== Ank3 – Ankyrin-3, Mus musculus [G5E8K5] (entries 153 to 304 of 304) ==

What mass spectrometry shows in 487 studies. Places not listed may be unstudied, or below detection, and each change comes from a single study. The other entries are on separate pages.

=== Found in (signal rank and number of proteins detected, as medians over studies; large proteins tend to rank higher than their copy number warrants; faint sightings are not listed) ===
* intestinal organoids; #2800 of 4600 (1 study)
* mini-oocytes; #3400 of 6000 (1 study)
* gastruloids; #3200 of 5500 (1 study)
* sperm; #2900 of 4600 (2 studies, 2500 to 3400)
* spleen; #3800 of 7500 (5 studies, 1900 to 4400)
* E0771 cells; #3400 of 6000 (1 study)
* epididymal white adipose tissue; #3000 of 4400 (1 study)
* midbrain; #3200 of 5100 (1 study)
* embryonic fibroblasts; #3900 of 7300 (8 studies, middle half 3000 to 4600)
* jejunum; #3500 of 5400 (3 studies, 2400 to 4300)
* subcutaneous white adipose tissue; #3800 of 5900 (2 studies, 3700 to 3800)
* spinal cord stem cell cultures; #4300 of 7700 (1 study)
* CGR8 cells; #3800 of 6000 (1 study)
* testis; #4700 of 8400 (3 studies, 1700 to 4800)
* NSC-34 cells; #4100 of 6300 (1 study)
* neural stem cells; #4200 of 6500 (2 studies, 2100 to 6200)
* gonadal adipose tissue; #4200 of 6400 (1 study)
* liver sinusoidal endothelial cells; #4300 of 6500 (1 study)
* hippocampal graft (Homo sapiens with Mus musculus); #4800 of 7600 (1 study)
* lung fibroblasts; #4700 of 7100 (1 study)
* pancreatic cancer cells; #4900 of 7100 (1 study)
* brain endothelial cells; #5000 of 7200 (1 study)
* kidney glomerulus; #5700 of 8800 (1 study)
* subcutaneous adipose tissue; #6000 of 8700 (1 study)

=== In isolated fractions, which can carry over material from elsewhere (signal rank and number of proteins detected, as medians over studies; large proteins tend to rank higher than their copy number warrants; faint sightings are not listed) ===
* cerebral cortex, synaptoneurosomes; #210 of 5500 (2 studies, 98 to 320)
* spinal cord, insoluble fraction; #220 of 3800 (1 study)
* heart, membranes; #280 of 4900 (1 study)
* brain, myelin; #150 of 1000 (1 study)
* striatum, synaptosomes; #450 of 7800 (1 study)
* hippocampus, synaptic membranes; #270 of 2900 (1 study)
* brain, synaptoneurosomes; #340 of 4300 (1 study)
* kidney, extracted fraction; #260 of 2300 (1 study)
* hippocampus, FACS-sorted mossy fiber synaptosomes; #280 of 2400 (1 study)
* prefrontal cortex, synaptic membranes; #330 of 3100 (1 study)
* brain, synaptosomes; #250 of 1800 (1 study)
* cerebellum, synaptic membranes; #340 of 3000 (1 study)
* brain, membranes; #450 of 4000 (2 studies, 240 to 660)
* hippocampus, synaptosomes; #500 of 3900 (6 studies, 300 to 1000)
* hippocampus, autophagic vesicles; #370 of 1800 (1 study)
* cerebral cortex, synaptosomes; #710 of 6400 (2 studies, 300 to 1100)
* kidney, nuclear extract; #790 of 7200 (1 study)
* synaptosomes; #480 of 2300 (2 studies, 420 to 540)
* heart left ventricle, soluble fraction; #670 of 3800 (1 study)
* gastrocnemius muscle, soluble fraction; #710 of 4300 (1 study)
* striatum, synaptic membranes; #580 of 2700 (2 studies, 500 to 660)
* forebrain, integral membranes; #520 of 1900 (1 study)
* heart, decellularized extracellular matrix; #640 of 2600 (1 study)
* brain and spinal cord, myelin; #840 of 4400 (1 study)
* pancreas, soluble fraction; #850 of 4000 (1 study)
* inferior colliculus, synaptosome-enriched P2 fraction; #930 of 4700 (1 study)
* 9091 pancreatic cancer cells, culture medium; #720 of 2700 (1 study)
* lung, nuclear extract; #1200 of 7400 (1 study)
* brain, synaptic vesicles; #840 of 3100 (1 study)
* lung, extracellular vesicles; #920 of 3600 (1 study)
* brain, mitochondria; #880 of 3100 (1 study)
* retina, membranes; #1100 of 4200 (1 study)
* cerebral cortex, cytosol; #2100 of 8200 (1 study)
* embryonic stem cells, chromatin; #2300 of 7900 (1 study)

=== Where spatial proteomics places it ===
* actin-binding proteins; cortical neurons, primary neurons

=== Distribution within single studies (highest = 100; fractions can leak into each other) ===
* brain 100, kidney 88, liver 25
* kidney 100
* kidney 100, brain 91, liver 35
* brain 100, kidney 76, skeletal muscle 53, stomach 45, down to bone marrow 7
* sciatic nerve 100, dorsal spinal cord 91, dorsal root ganglion 46, paw skin 30
* fractions of 4T1 cells: large extracellular vesicles 100, 2800 g pellet 58, blebbisomes 44, small extracellular vesicles 27, down to motile vesicles 17

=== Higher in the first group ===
* aged vs postnatal day 25 [brain of mice]: 1.6x (n=3)
* 4 weeks vs 1 week of age [brain of C57BL/6J mice]: 2.5x (n=9)
* 3 months vs 1 month old, wild type [crude synaptic vesicle fraction from brains of mice]: 1.5x (n=3)
* Zbed6 knockout vs wild type [C2C12 mouse myoblast cells]: 2x
* C. rodentium-attached vs non-attached cells, wild-type infection at 6 dpi [EpCAM+ colonic epithelial cells sorted from distal colon of C57BL/6 mice]: 1.6x (n=3)
* C. rodentium-attached vs non-attached cells, CRM12 infection at 6 dpi [EpCAM+ colonic epithelial cells sorted from distal colon of C57BL/6 mice]: 1.3x (n=3)
* day 3 vs day 0 of reprogramming, wild-type [mouse embryonic fibroblasts and early iPSC colonies during reprogramming with Yamanaka factors]: 1.6x (n=3)
* XO vs XX wild type [female 1.8 XX mouse embryonic stem cells]: 2.3x (n=6)
* Klhl13 and Dusp9 heterozygous deletion vs XX wild type [female 1.8 XX mouse embryonic stem cells]: 1.6x (n=6)
* 2i + LIF medium vs serum + LIF medium [46C mouse embryonic stem cells]: 1.8x (n=2)
* mTOR inhibitor (48 h) vs untreated [mouse E14 embryonic stem cells]: 2.2x (n=3)
* 96 h vs 0 h [mouse embryonic stem cell-derived gastruloids]: 1.6x (n=3)
* 120 h vs 0 h [mouse embryonic stem cell-derived gastruloids]: 1.7x (n=3)
* Rbm20-R636Q homozygous (DCM) vs wild type, both given PBS [hearts of mice]: 1.4x (n=4)
* 4 weeks vs 1 week of age [kidney of C57BL/6J mice]: 1.9x (n=10)
* Apc/Smad4 intestinal cancer cachexia vs wild-type littermates, males [liver of C57BL/6N-background mice]: 1.3x (n=2)
* hepatocyte Tsc1 knockout vs wild type [livers of adult female mice after 24 h fasting]: 1.4x (n=4)
* liver-specific Lonp1 knockout vs wild type [liver of mice]: 1.9x (n=3)
* tirapazamine-resistant subline (kept in 5 µM tirapazamine) vs parental line [mouse MH22a hepatoma cells]: 1.4x (n=3)
* APP NL-G-F knock-in vs wild type, 12 months old [CD11b-positive microglia isolated from cerebrum of mice]: 2x (n=3)
* 4F mini-oocytes (day 21) vs in vivo fully grown oocytes [oocyte-like cells (mini-oocytes) induced in culture from mouse embryonic stem cells vs fully grown oocytes collected from ovaries of mice]: 2.2x (n=3)
* 8F mini-oocytes (day 21) vs in vivo fully grown oocytes [oocyte-like cells (mini-oocytes) induced in culture from mouse embryonic stem cells vs fully grown oocytes collected from ovaries of mice]: 3.1x (n=3)
* E15.5 vs E14 [neocortex lysate of CD-1 mice]: 4.5x (n=3)
* NHWD870 (4 mg/kg, 3 weeks) vs untreated [testis of six-week-old male C57 mice]: 1.4x (n=3)

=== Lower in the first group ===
* trametinib plus nintedanib (3 days) vs untreated [secreted proteins in concentrated culture supernatant of mouse 9091 pancreatic cancer cells]: 3.4x (n=3)
* trametinib plus nintedanib (7 days) vs untreated [secreted proteins in concentrated culture supernatant of mouse 9091 pancreatic cancer cells]: 19x (n=3)
* DSS colitis day 80 vs healthy [decellularized extracellular matrix of colon from mice]: quantified only in healthy (n=5)
* wild-type C. rodentium-attached cells (6 dpi) vs uninfected [EpCAM+ colonic epithelial cells sorted from distal colon of C57BL/6 mice]: 1.7x (n=3)
* CRM12 C. rodentium-attached cells (6 dpi) vs uninfected [EpCAM+ colonic epithelial cells sorted from distal colon of C57BL/6 mice]: 1.7x (n=3)
* 48 h of epiblast-like cell induction vs untreated [mouse embryonic stem cells (E14TG2a) differentiated towards epiblast-like cells]: 2x (n=4)
* wild-type Citrobacter rodentium infection vs uninfected [intestinal epithelial cells isolated from the colon of mice]: 1.7x (n=2)
* unilateral ureteral obstruction vs sham operation [kidney of adult mice]: 6.7x (n=5)
* ERK inhibitor (24 h) vs DMSO [primary myoblasts isolated from mouse gastrocnemius muscle and expanded in culture]: 1.8x (n=3)
* treated vs untreated [proximal colon of mice]: 1.6x (n=8)
* high-fat diet vs control diet [visceral white adipose tissue of adult male C57BL/6 mice]: 1.9x (n=6)

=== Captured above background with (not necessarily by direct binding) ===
* astrocyte TurboID endfoot pull-down vs tdTomato control pull-down, both LPS-injected [streptavidin pull-downs of biotinylated proteins from isolated cortical blood vessels of adult mice with astrocyte-specific AAV expression]: 2.7x (n=3)
* anti-RBM5 rabbit antibody pull-down vs no-antibody control, wild type [brain tissue of wild-type and R6/2 Huntington's disease model mice, co-immunoprecipitation]: 5x (n=4)
* anti-gephyrin antibody 3B11 pull-down vs control IgG pull-down [pull-downs with anti-gephyrin or control binders from cortex and hippocampus lysates of adult C57BL/6J mice vs pull-downs with control IgG from cortex and hippocampus lysates of adult C57BL/6J mice]: quantified only in 3B11 antibody (n=3, technical repeats)
* anti-MYT1L pull-down vs IgG control, in wild-type mice [immunoprecipitates from brain hemispheres of newborn (P0) mice]: 8.4x (n=3)
* anti-MYT1L pull-down vs IgG control, in heterozygous Myt1l mutant mice [immunoprecipitates from brain hemispheres of newborn (P0) mice]: 2.8x (n=3)
* Nex-TurboID vs wild type without TurboID [streptavidin pull-downs of biotinylated proteins from brain of adult mice]: 3.1x (n=3)
* PSD95 turboID vs no turboID [streptavidin pull-downs of biotinylated proteins from mouse cortical neurons]: 2x (n=2)
* APEX2 labeling vs APEX2-negative control [streptavidin pull-downs from medial forebrain bundle of adult mice with APEX2 expressed in dopaminergic neurons]: 2x (n=4)
* BIN1 isoform 1-TurboID vs cytosolic TurboID proximity labeling [streptavidin pull-downs of TurboID-biotinylated proteins from mouse N2a neuroblastoma cells stably expressing TurboID, labelled with 50 µM biotin for 30 min]: 2.7x (n=3)
* Advillin-Cre TurboID vs Cre-negative control, both given biotin water [streptavidin pull-downs from plantar paw skin of adult mice fed biotin water]: 4.7x (n=9)
* R3 peptide pull-down vs A3 control peptide pull-down [pull-downs with biotinylated peptides from sciatic nerve axoplasm of mice]: quantified only in R3 peptide (n=3)
* neurofascin-155-TurboID proximity labelling vs no-TurboID control [streptavidin pull-downs from sternocleidomastoid muscle of biotin-injected mice]: quantified only in Nfasc-TurboID (n=2)
* APEX2 labeling vs APEX2-negative control [streptavidin pull-downs from striatum of adult mice with APEX2 expressed in dopaminergic neurons]: 7.4x (n=4)

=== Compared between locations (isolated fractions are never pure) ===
* MoVes vs large EVs [extracellular vesicles from mouse 4T1 breast cancer cells]: 6.7x lower (n=3)
* isolated brain endothelial cells vs full brain tissue [Mus musculus]: 170x lower (n=4)
* cTECs vs mTECs [Mus musculus]: 1.5x higher (n=3)
* dorsal spinal cord vs dorsal root ganglia [Mus musculus]: 2x higher (n=6)
* RFP-positive vs reporter-negative cells [FACS-sorted cells from mouse embryonic stem cell-derived gastruloids]: 1.6x lower (n=3)
* kidney vs liver, ZT4 [Mus musculus nuclear extract]: 5.1x higher (n=3)
* kidney vs liver, ZT7 [Mus musculus nuclear extract]: 6.7x higher (n=3)
* kidney vs liver, ZT10 [Mus musculus nuclear extract]: 7.8x higher (n=3)
* abscess vs cortex, 4 days post infection [Mus musculus]: 3.3x lower (n=3)
* liver vs kidney [Mus musculus]: 2x lower (n=4)
* liver vs brain [Mus musculus]: 4x lower (n=2)
* liver vs brain [Mus musculus]: 2.6x lower (n=2)
* lung vs kidney [Mus musculus]: quantified only in kidney (n=3)
* lung vs liver, ZT7 [Mus musculus nuclear extract]: 3.1x higher (n=3)
* lung vs liver, ZT10 [Mus musculus nuclear extract]: 3.2x higher (n=3)

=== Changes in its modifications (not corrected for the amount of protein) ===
* S1451 phosphorylation (G5E8K5): 4OHT induction of cRAF-ErT2 (2 h) vs non-induced, both with DMSO [Erk1-knockout, Erk2-null mouse embryonic stem cells expressing analogue-sensitive Erk2 Q103A and inducible cRAF-ErT2]: 3.4x higher (n=3)
* S1451 phosphorylation (G5E8K5): compound 258 (2 h) vs vehicle (2 h) [muscle bundles of mice]: 2.7x higher (n=5)
* S1451 phosphorylation (G5E8K5): compound 258 (30 min) vs vehicle (30 min) [muscle bundles of mice]: 2.2x higher (n=5)
* S1454 phosphorylation (G5E8K5): TrkC D240A;D242A knock-in vs wild type [cortex of 4-6 week-old mice]: 1.4x higher (n=4)
* S1462 phosphorylation (G5E8K5): HBSS starvation (1 h) vs fed DMEM, in ULK1-re-expressing cells [ULK1/ULK2 double knockout mouse embryonic fibroblasts]: 5.9x lower (n=5)
* S1795 phosphorylation (G5E8K5): enalapril and metoprolol vs saline, in sham-operated mice [left ventricle tissue of adult mice]: 2x higher (n=6)
* S1795 phosphorylation (G5E8K5): compound 258 (30 min) vs vehicle (30 min) [muscle bundles of mice]: 1.5x lower (n=5)
* S1883 phosphorylation (G5E8K5): HBSS starvation (1 h) vs fed DMEM, in ULK1-re-expressing cells [ULK1/ULK2 double knockout mouse embryonic fibroblasts]: 2.4x lower (n=5)
* S1883 phosphorylation (G5E8K5): 4OHT induction of cRAF-ErT2 (2 h) vs non-induced, both with DMSO [Erk1-knockout, Erk2-null mouse embryonic stem cells expressing analogue-sensitive Erk2 Q103A and inducible cRAF-ErT2]: 2.4x higher (n=3)
* S1883 phosphorylation (G5E8K5): 1-NM-PP1 vs DMSO pretreatment, both with 4OHT induction [Erk1-knockout, Erk2-null mouse embryonic stem cells expressing analogue-sensitive Erk2 Q103A and inducible cRAF-ErT2]: 2.1x lower (n=3)
* S1883 phosphorylation (G5E8K5): high KCl (56 mM, 5 min) vs low KCl (5.6 mM, 5 min) [cultured hippocampal neurons from mouse embryos (DIV21)]: 1.8x lower (n=4)
* S1883 phosphorylation (G5E8K5): 32 °C vs 37 °C, both in 350 mOsm/l medium [quiescent primary lung fibroblasts from mice, grown to confluence in culture]: 1.3x lower (n=2)
* S1891 phosphorylation (G5E8K5): TrkC D240A;D242A knock-in vs wild type [cortex of 4-6 week-old mice]: 1.4x higher (n=4)
* S22 phosphorylation (G5E8K5): HBSS starvation (1 h) vs fed DMEM, in ULK1-re-expressing cells [ULK1/ULK2 double knockout mouse embryonic fibroblasts]: 2.8x lower (n=5)
* S27 phosphorylation (G5E8K5): high KCl (56 mM, 5 min) vs low KCl (5.6 mM, 5 min) [cultured hippocampal neurons from mouse embryos (DIV21)]: 2x higher (n=4)
* S830 phosphorylation (G5E8K5): human ULK1 re-expression vs vector control, both starved in HBSS [ULK1/ULK2 double knockout mouse embryonic fibroblasts]: 2.2x lower (n=5)
* S917 phosphorylation (G5E8K5): 4OHT induction of cRAF-ErT2 (2 h) vs non-induced, both with DMSO [Erk1-knockout, Erk2-null mouse embryonic stem cells expressing analogue-sensitive Erk2 Q103A and inducible cRAF-ErT2]: 1.8x higher (n=3)
* S917 phosphorylation (G5E8K5): 1-NM-PP1 vs DMSO pretreatment, both with 4OHT induction [Erk1-knockout, Erk2-null mouse embryonic stem cells expressing analogue-sensitive Erk2 Q103A and inducible cRAF-ErT2]: 1.5x lower (n=3)
* S960 phosphorylation (G5E8K5): 24 h of epiblast-like cell induction vs untreated [mouse embryonic stem cells (E14TG2a) differentiated towards epiblast-like cells]: 2.8x lower (n=4)
* T1803 phosphorylation (G5E8K5): HBSS starvation (1 h) vs fed DMEM, in ULK1-re-expressing cells [ULK1/ULK2 double knockout mouse embryonic fibroblasts]: 2.7x lower (n=5)
* T1803 phosphorylation (G5E8K5): compound 258 (2 h) vs vehicle (2 h) [muscle bundles of mice]: 2.2x higher (n=5)
* T1803 phosphorylation (G5E8K5): compound 258 (30 min) vs vehicle (30 min) [muscle bundles of mice]: 4.1x higher (n=5)
* T1803 phosphorylation (G5E8K5): norepinephrine (30 min) vs untreated [isolated pancreatic islets of mice]: 1.5x lower (n=3)
* Y1851 phosphotyrosine (G5E8K5): Fgfr2 lacking exon 18 vs full-length Fgfr2 [mouse NMuMG mammary epithelial cells stably expressing the indicated construct]: 2.8x higher (n=3)